CDC48A Cell division control protein 48 homolog A in Arabidopsis thaliana

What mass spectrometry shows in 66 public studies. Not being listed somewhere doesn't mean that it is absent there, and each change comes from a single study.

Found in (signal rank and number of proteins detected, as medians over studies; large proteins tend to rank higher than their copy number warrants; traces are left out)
- cell suspension culture | #23 of 4800 (1 study)
- mature pollen | #60 of 3700 (1 study)
- leaf epidermis | #100 of 3700 (1 study)
- cultured cells | #110 of 3500 (3 studies, 38 to 110)
- whole plant | #130 of 4800 (4 studies, 79 to 1800)
- leaf epidermis (Arabidopsis thaliana with Fusarium graminearum) | #120 of 3600 (1 study)
- embryo | #100 of 1900 (1 study)
- seedling | #190 of 4000 (17 studies, middle half 100 to 300)
- leaf | #190 of 2900 (10 studies, middle half 130 to 470)
- rosette | #180 of 2500 (5 studies, 120 to 560)
- root | #280 of 5700 (6 studies, 100 to 2400)
- seed | #160 of 1400 (3 studies, 120 to 300)
- dry seed | #240 of 2800 (1 study)
- shoot | #420 of 4400 (5 studies, 190 to 570)
- seedling (Arabidopsis thaliana with Actinacidiphila cocklensis) | #300 of 2400 (1 study)
- seedling (Arabidopsis thaliana with Actinacidiphila bryophytorum) | #320 of 2400 (1 study)

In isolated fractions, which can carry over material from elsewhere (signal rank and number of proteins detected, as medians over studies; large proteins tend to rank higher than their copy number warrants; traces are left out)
- cotyledon, soluble fraction | #23 of 1800 (1 study)
- cell suspension culture, soluble fraction | #44 of 6000 (1 study)
- inflorescence, nuclei-enriched extract | #100 of 3200 (1 study)
- seedling, culture medium | #98 of 950 (2 studies, 38 to 160)
- leaf, ammonium sulfate fraction | #120 of 1300 (1 study)
- hypocotyl, cytosol | #260 of 2900 (1 study)
- leaf, Golgi apparatus | #170 of 730 (1 study)
- root, plasma membrane | #510 of 4800 (1 study)
- cultured cells, clathrin-coated vesicles | #470 of 3400 (1 study)
- leaf, apoplastic fluid | #320 of 1300 (1 study)
- leaf, cell wall | #480 of 2300 (1 study)

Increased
- phosphate vs phosphate-starved — Arabidopsis thaliana suspension cell cultures — 1.5× (n=4)
- combined high light and chilling stress (72 h) vs control conditions, in Col-0 — rosette leaves of Arabidopsis thaliana Col-0 plants — 1.7× (n=3)
- pNHP1 line vs wild type — leaves of 28-day-old Arabidopsis thaliana plants — 2.6× (n=3)
- pNHP2 line vs wild type — leaves of 28-day-old Arabidopsis thaliana plants — 2.7× (n=3)
- gun1-101 clpc1 double mutant (20 days) vs wild type (11 days) — seedlings of Arabidopsis thaliana Col-0 — 1.5× (n=3)
- rof1 rof2 double mutant vs wild type, both at 22 °C — rof1 rof2 double mutant Arabidopsis thaliana seedlings vs wild-type Arabidopsis thaliana seedlings — 1.6× (n=3)
- rof1 rof2 double mutant vs wild type, both after heat acclimation at 37 °C — rof1 rof2 double mutant Arabidopsis thaliana seedlings vs wild-type Arabidopsis thaliana seedlings — 1.7× (n=3)
- nitrogen starvation vs control with nitrogen — Arabidopsis thaliana Col-0 plants — 1.5× (n=4)
- nitrogen starvation vs control with nitrogen, in atg5 knockout — Arabidopsis thaliana plants — 1.7× (n=4)
- nitrogen starvation vs control with nitrogen, in atg7 knockout — Arabidopsis thaliana plants — 2× (n=4)
- nitrogen starvation vs control with nitrogen, in atg8 nine-gene mutant — Arabidopsis thaliana plants — 1.9× (n=4)

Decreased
- 72 h vs 48 h after imbibition — seeds of Arabidopsis thaliana Col-0 — 1.8× (n=3)
- 72 h white light vs 0 h (etiolated) — whole seedlings of Arabidopsis thaliana Col-0 grown 3 days in the dark — 1.7× (n=3)
- 96 h white light vs 0 h (etiolated) — whole seedlings of Arabidopsis thaliana Col-0 grown 3 days in the dark — 1.7× (n=3)

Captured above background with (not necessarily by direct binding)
- BIN2-YFP-TurboID vs YFP-YFP-TurboID proximity labeling — transgenic Arabidopsis thaliana seedlings expressing TurboID fusions, grown 16 days on 14N or 15N medium — 2.4× (n=2)

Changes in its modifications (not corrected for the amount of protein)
- K214 ubiquitination (K-ε-GG) (P54609): dexamethasone (10 µM, 6 h, VND7 induction) vs mock, in VND7-VP16-GR line — 10-day-old Arabidopsis thaliana seedlings — 1.6× higher (n=4)
- K515 ubiquitination (K-ε-GG) (P54609): dexamethasone (10 µM, 6 h, VND7 induction) vs mock, in VND7-VP16-GR line — 10-day-old Arabidopsis thaliana seedlings — quantified only in VND7 DEX (n=4)